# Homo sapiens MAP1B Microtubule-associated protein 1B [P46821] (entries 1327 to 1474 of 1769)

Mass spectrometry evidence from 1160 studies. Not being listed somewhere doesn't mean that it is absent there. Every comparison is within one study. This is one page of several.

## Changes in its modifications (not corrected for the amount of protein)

S1653 phosphorylation (P46821): 8 days vs 0 min of differentiation — human pluripotent stem cells differentiating into cerebral organoids — 1.6× higher (n=4)
S1657 phosphorylation (P46821): 2 µM rosiglitazone vs solvent control — differentiated human SGBS adipocytes at day 12 — 8.6× lower (n=4)
S1657 phosphorylation (P46821): differentiated adipocytes (solvent) vs preadipocytes — differentiated human SGBS adipocytes at day 12 vs human SGBS preadipocytes — 4.4× higher (n=4)
S1666 phosphorylation (P46821): 10% serum (10 min) vs untreated — human cardiac myocytes (HCM) in culture — 1.7× higher (n=4)
S1666 phosphorylation (P46821): monkeypox virus infection (24 h) vs mock — human foreskin fibroblast HFF-1 cells — 1.7× lower (n=5)
S1666 phosphorylation (P46821): 2 µM rosiglitazone vs solvent control — differentiated human SGBS adipocytes at day 12 — 4.9× lower (n=4)
S1666 phosphorylation (P46821): differentiated adipocytes (solvent) vs preadipocytes — differentiated human SGBS adipocytes at day 12 vs human SGBS preadipocytes — 4.1× higher (n=4)
S1666 phosphorylation (P46821): 8 days vs 0 min of differentiation — human pluripotent stem cells differentiating into cerebral organoids — 1.8× higher (n=4)
S1690 phosphorylation (P46821): 2 µM rosiglitazone vs solvent control — differentiated human SGBS adipocytes at day 12 — quantified only in solvent (n=4)
S1690 phosphorylation (P46821): differentiated adipocytes (solvent) vs preadipocytes — differentiated human SGBS adipocytes at day 12 vs human SGBS preadipocytes — quantified only in solvent (n=4)
S1764 phosphorylation (P46821): 10% serum (10 min) vs untreated — human ML-1 cells — 1.5× higher (n=4)
S1764 phosphorylation (P46821): okadaic acid vs untreated — human retinal pigment epithelial cells — 4.6× higher (n=3)
S1772 phosphorylation (P46821): 10% serum (10 min) vs untreated — human cardiac myocytes (HCM) in culture — 1.9× higher (n=4)
S1772 phosphorylation (P46821): monkeypox virus infection (24 h) vs mock — human foreskin fibroblast HFF-1 cells — 2.9× higher (n=5)
S1772 phosphorylation (P46821): vvDD-IL2 vaccinia virus infection vs mock — human PANC-1 pancreatic carcinoma cells — 1.7× higher (n=4)
S1772 phosphorylation (P46821): okadaic acid vs untreated — human retinal pigment epithelial cells — 3.9× higher (n=3)
S1772 phosphorylation (P46821): DYRK1B-SFB overexpression (doxycycline, 36 h) vs DYRK1B control line — human RPE1 epithelial cells — 1.8× higher (n=2)
S1772 phosphorylation (P46821): differentiated adipocytes (solvent) vs preadipocytes — differentiated human SGBS adipocytes at day 12 vs human SGBS preadipocytes — 3.6× lower (n=4)
S1779 phosphorylation (P46821): CT45 siRNA vs control siRNA, carboplatin — human 59M ovarian cancer cells — 2× higher (n=4)
S1779 phosphorylation (P46821): MRTX1257 (24 h) vs DMSO — human NCI-H358 lung cancer cells — 1.5× higher (n=4)
S1779 phosphorylation (P46821): Salmonella infection (2 h) vs uninfected — human HCT116 cells — 2× higher (n=3)
S1779 phosphorylation (P46821): advanced heart failure vs non-failing control — left ventricle myocardium of adult humans — 2.2× higher (n=8)
S1779 phosphorylation (P46821): PIM3 overexpression vs control — human liver cancer cells — 6.3× lower (n=3)
S1779 phosphorylation (P46821): okadaic acid vs untreated — human retinal pigment epithelial cells — 2.4× lower (n=3)
S1779 phosphorylation (P46821): DYRK1B-SFB overexpression (doxycycline, 36 h) vs DYRK1B control line — human RPE1 epithelial cells — 1.4× lower (n=2)
S1779 phosphorylation (P46821): DYRK1A(WT)-SFB overexpression vs parental — human RPE-1 retinal pigment epithelial cells — 1.8× lower (n=4)
S1779 phosphorylation (P46821): kinase-dead DYRK1A(K188R)-SFB vs wild-type DYRK1A-SFB overexpression — human RPE-1 retinal pigment epithelial cells — 1.7× higher (n=4)
S1779 phosphorylation (P46821): 2 µM rosiglitazone vs solvent control — differentiated human SGBS adipocytes at day 12 — 2.3× lower (n=4)
S1779 phosphorylation (P46821): 4 days vs 0 min of differentiation — human pluripotent stem cells differentiating into cerebral organoids — 1.7× higher (n=4)
S1779 phosphorylation (P46821): 8 days vs 0 min of differentiation — human pluripotent stem cells differentiating into cerebral organoids — 2.6× higher (n=4)
S1782 phosphorylation (P46821): CT45 siRNA vs control siRNA, untreated — human 59M ovarian cancer cells — 1.5× higher (n=4)
S1782 phosphorylation (P46821): CT45 siRNA vs control siRNA, carboplatin — human 59M ovarian cancer cells — 2.1× higher (n=4)
S1782 phosphorylation (P46821): hydrocortisone (2.75 µM, 48 h) vs vehicle — human H1944 lung adenocarcinoma cells grown after hormone deprivation — 2.8× lower (n=3)
S1782 phosphorylation (P46821): USP7 inhibitor (2 h) vs untreated — human retinal pigment epithelial cells — 1.5× higher (n=3)
S1782 phosphorylation (P46821): USP7 inhibitor (4 h) vs untreated — human retinal pigment epithelial cells — 1.5× higher (n=2)
S1782 phosphorylation (P46821): 2 µM rosiglitazone vs solvent control — differentiated human SGBS adipocytes at day 12 — 6.4× lower (n=4)
S1782 phosphorylation (P46821): differentiated adipocytes (solvent) vs preadipocytes — differentiated human SGBS adipocytes at day 12 vs human SGBS preadipocytes — 2.1× higher (n=4)
S1782 and/or T1788 phosphorylation (P46821): PIM3 overexpression vs control — human liver cancer cells — 4.3× lower (n=3)
S1785 phosphorylation (P46821): CT45 siRNA vs control siRNA, untreated — human 59M ovarian cancer cells — 1.9× higher (n=4)
S1785 phosphorylation (P46821): CT45 siRNA vs control siRNA, carboplatin — human 59M ovarian cancer cells — 3.1× higher (n=4)
S1785 phosphorylation (P46821): 2 µM rosiglitazone vs solvent control — differentiated human SGBS adipocytes at day 12 — 4.3× lower (n=4)
S1785 phosphorylation (P46821): differentiated adipocytes (solvent) vs preadipocytes — differentiated human SGBS adipocytes at day 12 vs human SGBS preadipocytes — 1.5× higher (n=4)
S1785 phosphorylation (P46821): 4 days vs 0 min of differentiation — human pluripotent stem cells differentiating into cerebral organoids — 1.7× higher (n=4)
S1785 phosphorylation (P46821): 8 days vs 0 min of differentiation — human pluripotent stem cells differentiating into cerebral organoids — 3.4× higher (n=4)
S1792 phosphorylation (P46821): 2 µM rosiglitazone vs solvent control — differentiated human SGBS adipocytes at day 12 — 4.4× lower (n=4)
S1792 phosphorylation (P46821): differentiated adipocytes (solvent) vs preadipocytes — differentiated human SGBS adipocytes at day 12 vs human SGBS preadipocytes — 4.2× higher (n=4)
S1793 phosphorylation (P46821): CT45 siRNA vs control siRNA, carboplatin — human 59M ovarian cancer cells — 1.8× higher (n=4)
S1793 phosphorylation (P46821): 10% serum (10 min) vs untreated — human cardiac myocytes (HCM) in culture — 1.6× lower (n=4)
S1793 phosphorylation (P46821): 10% serum (10 min) vs untreated — human DLD-1 cells — 3.4× lower (n=4)
S1793 phosphorylation (P46821): 10% serum (10 min) vs untreated — human HaCaT cells — 4.5× lower (n=4)
S1793 phosphorylation (P46821): monkeypox virus infection (24 h) vs mock — human foreskin fibroblast HFF-1 cells — 1.6× lower (n=5)
S1793 phosphorylation (P46821): doxycycline-induced KRAS G12D vs vehicle — human iPSC-derived alveolar epithelial type 2 cells carrying doxycycline-inducible KRAS G12D — 1.3× higher (n=4)
S1793 phosphorylation (P46821): USP7 inhibitor (2 h) vs untreated — human retinal pigment epithelial cells — 1.3× lower (n=3)
S1793 phosphorylation (P46821): USP7 inhibitor (4 h) vs untreated — human retinal pigment epithelial cells — 1.5× lower (n=2)
S1793 phosphorylation (P46821): okadaic acid vs untreated — human retinal pigment epithelial cells — 2× lower (n=3)
S1793 phosphorylation (P46821): DYRK1B-SFB overexpression (doxycycline, 36 h) vs DYRK1B control line — human RPE1 epithelial cells — 1.4× higher (n=2)
S1793 phosphorylation (P46821): 2 µM rosiglitazone vs solvent control — differentiated human SGBS adipocytes at day 12 — 4.1× lower (n=4)
S1793 phosphorylation (P46821): differentiated adipocytes (solvent) vs preadipocytes — differentiated human SGBS adipocytes at day 12 vs human SGBS preadipocytes — 2.9× higher (n=4)
S1793 phosphorylation (P46821): 1 day vs 0 min of differentiation — human pluripotent stem cells differentiating into cerebral organoids — 1.4× higher (n=4)
S1793 phosphorylation (P46821): 4 days vs 0 min of differentiation — human pluripotent stem cells differentiating into cerebral organoids — 2.2× higher (n=4)
S1793 phosphorylation (P46821): 8 days vs 0 min of differentiation — human pluripotent stem cells differentiating into cerebral organoids — 3.4× higher (n=4)
S1793 phosphorylation (P46821): trametinib (1 µM, 2 h) vs DMSO — human WM239a melanoma cells stably expressing BRAF V600E — 2.3× higher (n=4)
S1793 and/or S1797 phosphorylation (P46821): SARS-CoV-2 infection (24 h) vs mock — human A549-ACE2 cells — 1.9× higher (n=3)
S1797 phosphorylation (P46821): VEGFA (15 min) vs untreated — human coronary artery endothelial cells in culture — 2.9× higher (n=4)
S1797 phosphorylation (P46821): MRTX1257 (72 h) vs DMSO — human NCI-H358 lung cancer cells — 1.4× lower (n=4)
S1797 phosphorylation (P46821): monkeypox virus infection (24 h) vs mock — human foreskin fibroblast HFF-1 cells — 1.6× lower (n=5)
S1797 phosphorylation (P46821): doxycycline-induced KRAS G12D vs vehicle — human iPSC-derived alveolar epithelial type 2 cells carrying doxycycline-inducible KRAS G12D — 1.4× higher (n=4)
S1797 phosphorylation (P46821): DYRK1B-SFB overexpression (doxycycline, 36 h) vs DYRK1B control line — human RPE1 epithelial cells — 1.4× higher (n=2)
S1797 phosphorylation (P46821): 2 µM rosiglitazone vs solvent control — differentiated human SGBS adipocytes at day 12 — 4.5× lower (n=4)
S1797 phosphorylation (P46821): differentiated adipocytes (solvent) vs preadipocytes — differentiated human SGBS adipocytes at day 12 vs human SGBS preadipocytes — 1.8× higher (n=4)
S1797 phosphorylation (P46821): 4 days vs 0 min of differentiation — human pluripotent stem cells differentiating into cerebral organoids — 1.3× higher (n=4)
S1797 phosphorylation (P46821): 8 days vs 0 min of differentiation — human pluripotent stem cells differentiating into cerebral organoids — 1.8× higher (n=4)
S1801 phosphorylation (P46821): USP7 inhibitor (2 h) vs untreated — human retinal pigment epithelial cells — 1.8× higher (n=3)
S1801 phosphorylation (P46821): USP7 inhibitor (4 h) vs untreated — human retinal pigment epithelial cells — 1.7× higher (n=2)
S1801 phosphorylation (P46821): okadaic acid vs untreated — human retinal pigment epithelial cells — 2.5× higher (n=3)
S1803 phosphorylation (P46821): vvDD-IL2 vaccinia virus infection vs mock — human PANC-1 pancreatic carcinoma cells — 1.4× higher (n=4)
S1818 phosphorylation (P46821): 2 µM rosiglitazone vs solvent control — differentiated human SGBS adipocytes at day 12 — 4.5× lower (n=4)
S1818 phosphorylation (P46821): differentiated adipocytes (solvent) vs preadipocytes — differentiated human SGBS adipocytes at day 12 vs human SGBS preadipocytes — 3.8× higher (n=4)
S1819 phosphorylation (P46821): calcium ionophore-derived EVs (30 min) vs PBS — human HMEC-1 microvascular endothelial cells — 2.1× lower (n=3)
S1819 phosphorylation (P46821): 2 µM rosiglitazone vs solvent control — differentiated human SGBS adipocytes at day 12 — 4.4× lower (n=4)
S1819 phosphorylation (P46821): differentiated adipocytes (solvent) vs preadipocytes — differentiated human SGBS adipocytes at day 12 vs human SGBS preadipocytes — 3.8× higher (n=4)
S1835 phosphorylation (P46821): 10% serum (10 min) vs untreated — human ML-1 cells — 1.7× higher (n=4)
S1835 phosphorylation (P46821): okadaic acid vs untreated — human retinal pigment epithelial cells — 1.4× higher (n=3)
S1852 phosphorylation (P46821): SARS-CoV-2 infection (24 h) vs mock — human A549-ACE2 cells — 2.5× higher (n=3)
S1852 phosphorylation (P46821): 10% serum (10 min) vs untreated — human cardiac myocytes (HCM) in culture — 2.4× higher (n=4)
S1852 phosphorylation (P46821): Salmonella infection (30 min) vs uninfected — human HCT116 cells — 4.4× higher (n=3)
S1852 phosphorylation (P46821): Salmonella infection (2 h) vs uninfected — human HCT116 cells — 2.2× higher (n=3)
S1852 phosphorylation (P46821): Salmonella infection for 2 h vs 30 min — human HCT116 cells — 2× lower (n=3)
S1852 phosphorylation (P46821): advanced heart failure vs non-failing control — left ventricle myocardium of adult humans — 1.9× higher (n=8)
S1852 phosphorylation (P46821): PIM3 overexpression vs control — human liver cancer cells — 4.9× lower (n=3)
S1852 phosphorylation (P46821): 10% serum (10 min) vs untreated — human ML-1 cells — 3.5× higher (n=4)
S1852 phosphorylation (P46821): USP7 inhibitor (2 h) vs untreated — human retinal pigment epithelial cells — 1.8× higher (n=3)
S1852 phosphorylation (P46821): USP7 inhibitor (4 h) vs untreated — human retinal pigment epithelial cells — 1.8× higher (n=2)
S1852 phosphorylation (P46821): okadaic acid vs untreated — human retinal pigment epithelial cells — 7.2× higher (n=3)
S1852 phosphorylation (P46821): DYRK1B-SFB overexpression (doxycycline, 36 h) vs DYRK1B control line — human RPE1 epithelial cells — 1.5× higher (n=2)
S1852 phosphorylation (P46821): DYRK1A(WT)-SFB overexpression vs parental — human RPE-1 retinal pigment epithelial cells — 4× lower (n=4)
S1852 phosphorylation (P46821): kinase-dead DYRK1A(K188R)-SFB vs wild-type DYRK1A-SFB overexpression — human RPE-1 retinal pigment epithelial cells — 3.2× higher (n=4)
S1852 phosphorylation (P46821): 2 µM rosiglitazone vs solvent control — differentiated human SGBS adipocytes at day 12 — 2.6× lower (n=4)
S1852 phosphorylation (P46821): LB-100 (4 µM, 12 h) vs untreated — human SW-480 colorectal adenocarcinoma cells — 3× higher (n=4)
S1852 phosphorylation (P46821): hypoxia and glucose deprivation vs normoxia and glucose-replete — human T24 bladder cancer cells — 2.8× higher (n=3)
S1852 phosphorylation (P46821): 10 µM L41 (72 h) vs untreated — human U251 glioblastoma cells — 1.5× higher (n=4)
S1852 phosphorylation (P46821): 1 µM ALGERNON (72 h) vs untreated — human U251 glioblastoma cells — 2.1× higher (n=4)
S1852 phosphorylation (P46821): 10 µM ALGERNON (72 h) vs untreated — human U251 glioblastoma cells — 1.7× higher (n=4)
S1881 phosphorylation (P46821): RICTOR shRNA vs scrambled shRNA, both not irradiated — human ACHN kidney cancer cells with RICTOR shRNA vs human ACHN kidney cancer cells with scrambled shRNA — 1.7× lower (n=4)
S1881 phosphorylation (P46821): 2 µM rosiglitazone vs solvent control — differentiated human SGBS adipocytes at day 12 — 6× lower (n=4)
S1881 phosphorylation (P46821): differentiated adipocytes (solvent) vs preadipocytes — differentiated human SGBS adipocytes at day 12 vs human SGBS preadipocytes — 3.1× higher (n=4)
S1891 phosphorylation (P46821): okadaic acid vs untreated — human retinal pigment epithelial cells — 4.5× higher (n=3)
S1899 phosphorylation (P46821): vvDD-IL2 vaccinia virus infection vs mock — human PANC-1 pancreatic carcinoma cells — 1.8× higher (n=4)
S1899 phosphorylation (P46821): okadaic acid vs untreated — human retinal pigment epithelial cells — 3.9× higher (n=3)
S1899 phosphorylation (P46821): DYRK1B-SFB overexpression (doxycycline, 36 h) vs DYRK1B control line — human RPE1 epithelial cells — 2.4× lower (n=2)
S1899 phosphorylation (P46821): 10 µM ALGERNON (72 h) vs untreated — human U251 glioblastoma cells — 1.5× higher (n=4)
S1915 phosphorylation (P46821): SARS-CoV-2 infection (24 h) vs mock — human A549-ACE2 cells — 1.7× higher (n=3)
S1915 phosphorylation (P46821): MRTX1257 (72 h) vs DMSO — human NCI-H358 lung cancer cells — 1.6× lower (n=4)
S1915 phosphorylation (P46821): calcium ionophore-derived EVs (30 min) vs PBS — human HMEC-1 microvascular endothelial cells — 1.7× higher (n=3)
S1915 phosphorylation (P46821): vvDD-IL2 vaccinia virus infection vs mock — human PANC-1 pancreatic carcinoma cells — 1.4× higher (n=4)
S1915 phosphorylation (P46821): okadaic acid vs untreated — human retinal pigment epithelial cells — 1.3× lower (n=3)
S1915 phosphorylation (P46821): 4 days vs 0 min of differentiation — human pluripotent stem cells differentiating into cerebral organoids — 1.7× higher (n=4)
S1915 phosphorylation (P46821): 8 days vs 0 min of differentiation — human pluripotent stem cells differentiating into cerebral organoids — 4.4× higher (n=4)
S1915 phosphorylation (P46821): LB-100 (4 µM, 12 h) vs untreated — human SW-480 colorectal adenocarcinoma cells — 1.5× higher (n=4)
S1915 and/or S1917 phosphorylation (P46821): 2 µM rosiglitazone vs solvent control — differentiated human SGBS adipocytes at day 12 — 4× lower (n=4)
S1915 and/or S1917 phosphorylation (P46821): differentiated adipocytes (solvent) vs preadipocytes — differentiated human SGBS adipocytes at day 12 vs human SGBS preadipocytes — 2.9× higher (n=4)
S1917 phosphorylation (P46821): CT45 siRNA vs control siRNA, carboplatin — human 59M ovarian cancer cells — 2× higher (n=4)
S1919 phosphorylation (P46821): CT45 siRNA vs control siRNA, untreated — human 59M ovarian cancer cells — 2× higher (n=4)
S1919 phosphorylation (P46821): CT45 siRNA vs control siRNA, carboplatin — human 59M ovarian cancer cells — 2× higher (n=4)
S1919 phosphorylation (P46821): vvDD-IL2 vaccinia virus infection vs mock — human PANC-1 pancreatic carcinoma cells — 1.4× higher (n=4)
S1922 phosphorylation (P46821): vvDD-IL2 vaccinia virus infection vs mock — human PANC-1 pancreatic carcinoma cells — 2.2× higher (n=4)
S1922 phosphorylation (P46821): okadaic acid vs untreated — human retinal pigment epithelial cells — 4.5× higher (n=3)
S1939 phosphorylation (P46821): okadaic acid vs untreated — human retinal pigment epithelial cells — 2.6× higher (n=3)
S1939 phosphorylation (P46821): DYRK1B-SFB overexpression (doxycycline, 36 h) vs DYRK1B control line — human RPE1 epithelial cells — 1.6× lower (n=2)
S1939 phosphorylation (P46821): LB-100 (4 µM, 12 h) vs untreated — human SW-480 colorectal adenocarcinoma cells — 3.8× higher (n=4)
S1956 phosphorylation (P46821): okadaic acid vs untreated — human retinal pigment epithelial cells — 3.7× higher (n=3)
S1965 phosphorylation (P46821): MRTX1257 (72 h) vs DMSO — human NCI-H358 lung cancer cells — 1.7× lower (n=4)
S1965 phosphorylation (P46821): USP7 inhibitor (4 h) vs untreated — human retinal pigment epithelial cells — 1.5× lower (n=2)
S1965 phosphorylation (P46821): okadaic acid vs untreated — human retinal pigment epithelial cells — 1.5× lower (n=3)
S1965 phosphorylation (P46821): 2 µM rosiglitazone vs solvent control — differentiated human SGBS adipocytes at day 12 — 4.2× lower (n=4)
S1965 phosphorylation (P46821): differentiated adipocytes (solvent) vs preadipocytes — differentiated human SGBS adipocytes at day 12 vs human SGBS preadipocytes — 2.1× higher (n=4)
S1965 phosphorylation (P46821): 4 days vs 0 min of differentiation — human pluripotent stem cells differentiating into cerebral organoids — 1.5× higher (n=4)
S1965 phosphorylation (P46821): 8 days vs 0 min of differentiation — human pluripotent stem cells differentiating into cerebral organoids — 2.3× higher (n=4)
S1973 phosphorylation (P46821): CT45 siRNA vs control siRNA, untreated — human 59M ovarian cancer cells — 2.1× higher (n=4)
S1973 phosphorylation (P46821): vvDD-IL2 vaccinia virus infection vs mock — human PANC-1 pancreatic carcinoma cells — 1.7× higher (n=4)
S1988 and/or S1994 phosphorylation (P46821): differentiated adipocytes (solvent) vs preadipocytes — differentiated human SGBS adipocytes at day 12 vs human SGBS preadipocytes — 3.3× higher (n=4)
S2016 phosphorylation (P46821): USP7 inhibitor (2 h) vs untreated — human retinal pigment epithelial cells — 1.3× higher (n=3)
S2016 phosphorylation (P46821): USP7 inhibitor (4 h) vs untreated — human retinal pigment epithelial cells — 1.5× higher (n=2)
S2016 phosphorylation (P46821): okadaic acid vs untreated — human retinal pigment epithelial cells — 2.6× higher (n=3)
S2024 phosphorylation (P46821): vvDD-IL2 vaccinia virus infection vs mock — human PANC-1 pancreatic carcinoma cells — 2.8× higher (n=4)
S2024 phosphorylation (P46821): okadaic acid vs untreated — human retinal pigment epithelial cells — 2.6× higher (n=3)
S2072 phosphorylation (P46821): 10% serum (10 min) vs untreated — human cardiac myocytes (HCM) in culture — 7.7× lower (n=4)
S2072 phosphorylation (P46821): 10% serum (10 min) vs untreated — human ML-1 cells — 14× lower (n=4)